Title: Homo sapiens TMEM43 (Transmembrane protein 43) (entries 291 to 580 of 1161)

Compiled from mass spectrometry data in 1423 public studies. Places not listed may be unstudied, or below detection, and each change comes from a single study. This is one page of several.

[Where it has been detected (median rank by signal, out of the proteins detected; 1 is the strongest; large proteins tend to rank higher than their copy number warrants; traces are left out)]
SK-N-SH cells (Homo sapiens with Japanese encephalitis virus): #730 of 3200 (1 study)
mesenchymal stem cells: #920 of 5100 (4 studies, 340 to 1700)
pancreatic cancer cells: #1000 of 6300 (3 studies, 280 to 1300)
CD8+ CAR-T cells: #1000 of 6400 (1 study)
SKOV3-IP1 cells: #1000 of 6300 (1 study)
iPSC-derived dopaminergic neurons: #1200 of 8800 (1 study)
GSC456 glioblastoma stem cells: #1100 of 7000 (1 study)
testis: #820 of 3900 (2 studies, 180 to 1400)
endometrial stromal cells: #470 of 1300 (1 study)
CD4+ T cells: #950 of 5200 (4 studies, 520 to 2000)
HL-60 cells: #970 of 5400 (5 studies, 510 to 2700)
cultured breast cell line: #1100 of 6900 (1 study)
HPNE cells: #940 of 4900 (1 study)
Kasumi-1 cells: #970 of 5200 (2 studies, 860 to 1100)
conventional CD4+ T cells: #730 of 3000 (1 study)
vestibular schwannoma: #310 of 530 (1 study)
A431 cells: #1200 of 7900 (3 studies, 340 to 2200)
pancreatic tumor stroma: #600 of 1900 (1 study)
BxPC-3 cells: #790 of 3400 (2 studies)
lung: #790 of 3400 (9 studies, middle half 660 to 950)
low-grade serous ovarian cancer cells: #790 of 3400 (1 study)
heart left ventricle: #1100 of 6800 (2 studies, 980 to 1300)
OMM2.3 cells: #780 of 3300 (1 study)
LN-229 cells: #610 of 2000 (2 studies, 530 to 690)
embryo: #470 of 1200 (1 study)
SET-2 cells: #1100 of 5900 (1 study)
AML cells: #1000 of 5800 (4 studies, 580 to 2000)
iPSC-derived cortical neurons: #1000 of 5500 (2 studies, 940 to 1100)
BT12 cells: #670 of 2400 (1 study)
esophageal epithelium: #690 of 2500 (1 study)
maternal-fetal contact region: #480 of 1200 (1 study)
KG-1 cells: #1100 of 6000 (1 study)
BJ-5ta cells: #1100 of 6400 (1 study)
OVCAR-8 cells: #1100 of 6000 (3 studies, 900 to 1500)
PC-3 and PC-3M cells: #710 of 2600 (1 study)
iPSC-derived cardioids: #940 of 4600 (1 study)
enteroids: #1100 of 6300 (1 study)
1BR3-hTERT cells: #1200 of 7400 (1 study)
MO3.13 cells: #580 of 1700 (3 studies, 15 to 930)
gastric tumor tissue immune cells: #560 of 1600 (1 study)
A673 cells: #1100 of 5900 (2 studies, 890 to 1300)
A549 cells (Homo sapiens with Influenza A virus): #1200 of 7100 (4 studies, 990 to 1900)
iris: #730 of 2800 (1 study)
U937 cells: #1100 of 5800 (5 studies, 920 to 3700)
Huh7 cells (Homo sapiens with Dengue virus): #600 of 1800 (1 study)
UPMD2 cells: #790 of 3200 (1 study)
ML-2 cells: #1100 of 5800 (1 study)
epiretinal membrane: #480 of 1200 (1 study)
monocyte-derived macrophages: #880 of 3900 (10 studies, middle half 570 to 960)
WM239A cells: #1200 of 7200 (1 study)
gingiva: #540 of 1400 (1 study)
lung alveoli: #580 of 1700 (1 study)
rectal cancer: #900 of 4000 (1 study)
ERα-CALUX cells: #970 of 4700 (1 study)
HMEC-1 cells: #820 of 3300 (1 study)
SNU-C5 cells (Homo sapiens with Escherichia coli): #1400 of 9100 (1 study)
trigeminal ganglion: #680 of 2300 (1 study)
alveolar type 2 epithelial cells: #730 of 2600 (1 study)
HEL92.1.7 cells: #1100 of 5800 (1 study)
Panc-1 cells: #1100 of 6200 (6 studies, 440 to 1800)
glioblastoma cells: #1000 of 5000 (6 studies, 540 to 1700)
skeletal muscle fibers: #660 of 2100 (6 studies, 430 to 1100)
epidermis: #620 of 1900 (5 studies, 150 to 860)
PLB-985 cells: #1100 of 5900 (1 study)
A375 cells: #1100 of 5800 (15 studies, middle half 800 to 1400)
intracranial artery: #300 of 420 (1 study)
A1847 cells: #950 of 4400 (1 study)
induced regulatory T cells: #850 of 3500 (1 study)
head and neck squamous cell carcinoma tumor: #1400 of 9200 (1 study)
breast: #740 of 2600 (5 studies, 300 to 780)
prostate cancer organoids: #1200 of 7100 (1 study)
gingival epithelial cells: #490 of 1100 (1 study)
hESC-derived organoids: #1200 of 7200 (1 study)
SK-OV-3 cells: #1000 of 4800 (3 studies, 910 to 1400)
right atrial appendage: #910 of 3900 (1 study)
iPSC-derived podocytes: #850 of 3400 (1 study)
CD3+ T cells: #810 of 3100 (1 study)
SUM159PT cells: #1100 of 5600 (6 studies, 320 to 2300)
HepAD38 cells: #970 of 4400 (1 study)
tumor: #1200 of 6200 (1 study)
U2OS cells: #1000 of 4800 (20 studies, middle half 660 to 1200)
vertebra: #1100 of 5700 (1 study)
myoblasts: #760 of 2700 (2 studies, 740 to 790)
SW480 cells: #1200 of 6700 (8 studies, middle half 1100 to 1500)
H4 neuroglioma cells: #870 of 3500 (1 study)
iPSC-derived skeletal muscle cells: #510 of 1200 (1 study)
MOLM-13 cells: #1000 of 4800 (4 studies, 730 to 1400)
HFFF-TERT fibroblasts (Homo sapiens with human cytomegalovirus): #1100 of 5800 (1 study)
ECRF24 cells: #860 of 3300 (1 study)
left atrium: #1100 of 5300 (1 study)
fibroblasts (Homo sapiens with Murine respirovirus): #1300 of 7300 (1 study)
NCI-H23 cells: #1200 of 6100 (2 studies, 610 to 1700)
SIG-M5 cells: #1200 of 5800 (1 study)
liver metastasis: #1300 of 7000 (1 study)
trophoblast stem cells: #1100 of 5200 (2 studies)
BT-20 cells: #1200 of 6000 (2 studies, 1100 to 1200)
SK-MEL-2 cells: #1200 of 6600 (1 study)
intestinal epithelial cell monolayers: #1100 of 5500 (1 study)
D283 Med cells: #1500 of 9600 (1 study)
memory T cells: #1100 of 5500 (1 study)
iPSC-derived neural cells: #1400 of 8300 (1 study)
germinal vesicle oocytes: #1200 of 6000 (1 study)
MDA-MB-435 cells: #690 of 2000 (1 study)
skull bone marrow: #1000 of 4300 (1 study)
pancreatic cancer cell lines: #910 of 3500 (1 study)
TT cells: #1400 of 8100 (1 study)
SGBS preadipocytes: #790 of 2600 (1 study)
LM3 cells: #1100 of 5300 (1 study)
intracellular in epithelial cells (Pseudomonas aeruginosa with Homo sapiens): #1000 of 4200 (1 study)
HFFF2 cells (Homo sapiens with Human betaherpesvirus 5): #1300 of 6800 (1 study)
exocrine pancreas: #1200 of 5800 (2 studies, 1100 to 1200)
PL-21 cells: #1200 of 5700 (1 study)
bone marrow stromal stem cells: #940 of 3700 (1 study)
MCF-7 cells: #1100 of 4600 (30 studies, middle half 760 to 1400)
THP-1 cells (Homo sapiens with Mycobacterium marinum): #860 of 3100 (1 study)
CaOV3 cells: #1100 of 5000 (1 study)
neutrophils: #870 of 3100 (4 studies, 520 to 1100)
SNU-C5 cells: #1400 of 8000 (1 study)
HMy2.C1R cells: #1400 of 7700 (1 study)
patient-derived tumoroids: #1300 of 6600 (1 study)
CD4+ CAR-T cells: #1100 of 5100 (1 study)
PNT1A cells: #1100 of 5300 (1 study)
paraganglioma: #920 of 3500 (1 study)
pancreatic tumor epithelium: #890 of 3200 (1 study)
bone marrow-derived mesenchymal stromal cells: #400 of 650 (1 study)
mature scar: #590 of 1400 (1 study)
MIA PaCa-2 cells: #1200 of 6100 (9 studies, middle half 890 to 1800)
N/TERT keratinocytes: #1100 of 4700 (1 study)
heart: #1000 of 4200 (3 studies, 980 to 1400)
esophagus: #840 of 2800 (6 studies, 120 to 1300)
SW620 cells: #1300 of 6700 (4 studies, 850 to 1700)
breast tumor: #970 of 3700 (8 studies, middle half 700 to 1400)
Huh7 cells (Homo sapiens with Poliovirus): #680 of 1800 (1 study)
blastocyst: #1200 of 5800 (1 study)
breast lobules: #480 of 900 (1 study)
blood neutrophils: #940 of 3500 (10 studies, middle half 860 to 1000)
NCI-H2030 cells: #1200 of 5600 (2 studies, 1100 to 1300)
low-grade serous ovarian carcinoma cell lines: #1200 of 5500 (1 study)
SH-SY5Y cells: #1400 of 7500 (13 studies, middle half 980 to 1900)
ES-2 cells: #1100 of 4800 (1 study)
JSQ-3 cells: #920 of 3300 (1 study)
jejunal enteroids: #1300 of 6700 (1 study)
HFE cells: #660 of 1700 (1 study)
UM-UC-3 cells: #1000 of 4100 (2 studies, 940 to 1100)
thrombus: #680 of 1800 (2 studies, 650 to 710)
intestine: #820 of 2600 (1 study)
iPSC-derived cardiomyocytes: #1300 of 6000 (7 studies, 760 to 2300)
umbilical cord blood: #760 of 2200 (1 study)
diffuse intrinsic pontine glioma cells: #830 of 2600 (1 study)
HepG2 cells: #1300 of 6000 (20 studies, middle half 1000 to 1400)
HFFF-TERT fibroblasts (Homo sapiens with Vaccinia virus): #1400 of 6900 (2 studies, 1000 to 1700)
pancreatic neuroendocrine neoplasm: #1400 of 7000 (1 study)
UPMM2 cells: #890 of 3000 (1 study)
SNU-423 cells: #1300 of 6600 (1 study)
thymus: #900 of 3100 (1 study)
osteosarcoma cells: #1400 of 7100 (1 study)
platelets: #940 of 3300 (6 studies, 790 to 1700)
epidermis of skin equivalent: #990 of 3700 (1 study)
HFFF-TERT fibroblasts: #1400 of 6900 (2 studies, 980 to 1700)
2102Ep cells: #930 of 3200 (1 study)
BE(2)-C cells: #1400 of 7400 (1 study)
NT2 cells: #1300 of 6100 (2 studies, 1100 to 1500)
IGROV1 cells: #1200 of 5200 (1 study)
DLD-1 cells: #1000 of 3800 (9 studies, middle half 900 to 1300)
cartilage chondrocytes: #920 of 3100 (1 study)
iPSC-derived macrophages: #1100 of 4500 (4 studies, 860 to 2300)
blood platelets: #940 of 3200 (3 studies, 670 to 1200)
UMRC-2 cells: #820 of 2400 (1 study)
293T cells (Homo sapiens with Severe acute respiratory syndrome coronavirus 2): #1500 of 7600 (1 study)
naive B cells: #960 of 3300 (2 studies, 790 to 1100)
OE19 cells: #950 of 3200 (1 study)
A549-ACE2 cells (Homo sapiens with Severe acute respiratory syndrome coronavirus 2): #1300 of 5700 (3 studies, 1100 to 1300)
SCC-25 cells: #950 of 3300 (1 study)
iPSC-derived neurons: #1400 of 6800 (6 studies, 760 to 3300)
vertebra bone marrow: #1200 of 5400 (1 study)
A549 cells: #1300 of 6300 (28 studies, middle half 1000 to 1400)
A549-ACE2 cells (Homo sapiens with Severe acute respiratory syndrome-related coronavirus): #1300 of 5700 (1 study)
HEK293 Flp-In cells: #1500 of 8400 (1 study)
A549 cells (Homo sapiens with Influenza B virus): #1200 of 5300 (1 study)
induced neurons: #1300 of 5900 (5 studies, 1000 to 3600)
MDA-MB-231 cells: #1100 of 4600 (36 studies, middle half 880 to 1500)
GP2d cells: #1300 of 6200 (1 study)
pancreas: #1200 of 4500 (5 studies, 1100 to 1500)
interventricular septum: #1300 of 5400 (1 study)
pheochromocytoma cells: #1000 of 3600 (1 study)
THP-1 cells: #1100 of 4400 (20 studies, middle half 780 to 1600)
colorectal adenoma: #1200 of 5200 (2 studies, 930 to 1500)
aortic smooth muscle cells: #1200 of 5300 (1 study)
colon: #1100 of 4400 (7 studies, 620 to 2600)
giant cell tumor of bone cells: #1400 of 7000 (1 study)
SCC61 cells: #990 of 3300 (1 study)
Hep3B2.1-7 cells: #1400 of 6600 (1 study)
RPE1 cells: #950 of 3000 (5 studies, 350 to 1400)
HEK293T cells: #1300 of 5700 (37 studies, middle half 1000 to 1600)
induced pluripotent stem cells: #1500 of 7300 (18 studies, middle half 1300 to 1700)
RKO cells: #1300 of 5200 (9 studies, middle half 980 to 1600)
endometrial organoids: #560 of 1100 (1 study)
293T cells: #1300 of 5400 (2 studies, 1100 to 1500)
triple-negative breast cancer cells: #820 of 2300 (1 study)
CD34+ hematopoietic stem/progenitor cells: #1400 of 7000 (1 study)
epithelium overlying fibroblastic foci: #870 of 2500 (1 study)
VCaP cells: #1400 of 6300 (2 studies, 1300 to 1400)
UPMM3 cells: #990 of 3200 (1 study)
A549-ACE2 cells: #1300 of 5700 (3 studies, 980 to 1400)
NUGC cells: #820 of 2200 (1 study)
A549 cells (Homo sapiens with Simian adenovirus Y25 with Severe acute respiratory syndrome coronavirus 2): #1400 of 6400 (1 study)
neural progenitor cells: #1400 of 6500 (4 studies, 1300 to 2400)
DKFZ-BT40 cells: #1300 of 5600 (1 study)
SK-N-BE(2) cells: #1400 of 6600 (2 studies, 1200 to 1600)
midbrain organoids: #1200 of 4400 (2 studies, 960 to 1400)
Huh7 cells (Homo sapiens with Zika virus): #750 of 1800 (1 study)
honeycomb cyst airway: #1000 of 3500 (1 study)
T2 cells: #1200 of 4700 (1 study)
kidney tubules: #1200 of 5000 (1 study)
Flp-In T-REx 293 cells: #1600 of 8300 (1 study)
OCI-AML2 cells: #1300 of 5200 (2 studies)
differentiated neural progenitor cells: #1400 of 5900 (1 study)
tonsil: #1100 of 3600 (2 studies, 970 to 1200)
RS4;11 cells: #1400 of 5800 (1 study)
RPMI-8226 cells: #1400 of 6200 (2 studies, 970 to 1900)
double-positive cells: #1400 of 5800 (1 study)
HEL cells: #1300 of 5500 (1 study)
intermediate monocytes: #1200 of 4100 (1 study)
OVSAHO cells: #1300 of 5000 (1 study)
MDA-MB-415 cells: #1200 of 4000 (1 study)
Ewing sarcoma xenograft tumors (Homo sapiens with Mus musculus): #1400 of 5600 (1 study)
SW1990 cells: #1500 of 7000 (1 study)
thyroid: #830 of 2100 (2 studies, 750 to 910)
colon organoids: #1300 of 5400 (2 studies, 1200 to 1500)
T cells: #1200 of 4000 (7 studies, 570 to 1700)
alveoli: #690 of 1400 (1 study)
colorectal tumor: #1200 of 4000 (5 studies, 1100 to 1300)
HEK293 cells: #1400 of 5900 (49 studies, middle half 1000 to 1800)
macrophages: #1100 of 3600 (2 studies, 800 to 1400)
placenta: #820 of 2000 (2 studies, 660 to 990)
KURAMOCHI cells: #1300 of 5100 (1 study)
telencephalic organoids: #1400 of 5900 (1 study)
BJ fibroblasts: #930 of 2500 (1 study)
dental pulp stem cells: #1200 of 4400 (1 study)
EBC-1 cells: #1300 of 5000 (2 studies, 1100 to 1500)
A375R cells: #1400 of 5600 (1 study)
type 2 skeletal muscle fibers: #810 of 1900 (1 study)
tumor-associated macrophages: #1300 of 4700 (2 studies, 770 to 1800)
small airway: #960 of 2600 (1 study)
Hs 578T cells: #1400 of 5600 (2 studies, 430 to 2400)
THP-1 macrophages: #1200 of 4000 (10 studies, middle half 1100 to 1300)
Expi293F cells: #1100 of 3400 (1 study)
NT2-D1 cells: #1300 of 4800 (1 study)
brainstem organoids: #1000 of 3000 (1 study)
Caki-1 cells: #1100 of 3400 (1 study)
SKM-1 cells: #1500 of 6000 (1 study)
prostate: #1300 of 4700 (2 studies, 1200 to 1400)
COR-L24 cells: #1700 of 8500 (1 study)
KG-1a cells: #1500 of 6000 (1 study)
NB4 cells: #1300 of 4900 (2 studies, 1100 to 1500)
HUVEC-CS cells: #1500 of 5900 (1 study)
myocardium: #1000 of 2800 (1 study)
kidney tubulointerstitium: #1600 of 6800 (1 study)
naive T cells: #1400 of 5400 (1 study)
adipose-derived stem cells: #1100 of 3100 (1 study)
monocyte-derived dendritic cells: #890 of 2100 (1 study)
carotid artery: #900 of 2200 (1 study)
neurons: #1500 of 5800 (1 study)
HEK293A cells: #1300 of 4400 (1 study)
HPAC cells: #1500 of 6100 (1 study)
stem cell-derived cardiomyocyte aggregates: #1200 of 4000 (1 study)
22Rv1 cells: #1400 of 5100 (8 studies, middle half 1200 to 1600)
pluripotent stem cells: #1500 of 5600 (1 study)
ventricular zone: #1000 of 2600 (1 study)
right atrium: #1400 of 5200 (2 studies, 1200 to 1700)
left ventricle myocardium: #1000 of 2700 (2 studies, 800 to 1300)
fibroblasts (Homo sapiens with human cytomegalovirus): #1600 of 6600 (1 study)
HMC3 cells: #1800 of 8100 (2 studies, 540 to 3000)
bone marrow mesenchymal progenitor cells: #1200 of 3500 (1 study)
Huh7 xenograft tumor (Homo sapiens with Mus musculus): #1300 of 4400 (1 study)
Merkel cell carcinoma xenograft tumor (Homo sapiens with Mus musculus): #2100 of 11000 (1 study)
H460 cells: #1400 of 4800 (2 studies, 1300 to 1500)
transplanted colon organoids: #1400 of 4700 (1 study)
92-1 cells: #1100 of 2900 (1 study)
DAOY cells: #1600 of 5900 (2 studies, 1300 to 1800)
high-grade glioma: #1400 of 4600 (1 study)
HFFF-TERT fibroblasts (Homo sapiens with Human betaherpesvirus 5): #1700 of 7000 (2 studies, 800 to 2600)
MRC-5 cells (Homo sapiens with Simian adenovirus Y25 with Severe acute respiratory syndrome coronavirus 2): #1600 of 5900 (1 study)
B-ALL cells: #860 of 1800 (1 study)
VM-Cub-1 cells: #990 of 2400 (1 study)
OCI-AML5 cells: #1600 of 5900 (1 study)
pelvis bone marrow: #1500 of 5500 (1 study)
CHLA-266 cells: #1100 of 2700 (1 study)
143B cells: #1400 of 4500 (1 study)
pancreatic ductal adenocarcinoma xenograft (Homo sapiens with Mus musculus): #1100 of 2800 (1 study)